Glutaredoxin-1 (GLRX), Macaca fascicularis

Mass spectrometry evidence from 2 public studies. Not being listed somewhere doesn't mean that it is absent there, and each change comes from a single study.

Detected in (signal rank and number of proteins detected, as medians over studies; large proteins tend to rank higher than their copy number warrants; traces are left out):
• spinal cord | #1700 of 5200 (1 study)
• cerebral cortex | #2200 of 5300 (1 study)

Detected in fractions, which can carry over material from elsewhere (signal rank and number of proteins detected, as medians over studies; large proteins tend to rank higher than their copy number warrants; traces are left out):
• cerebral cortex, synaptosomes | #1100 of 7900 (1 study)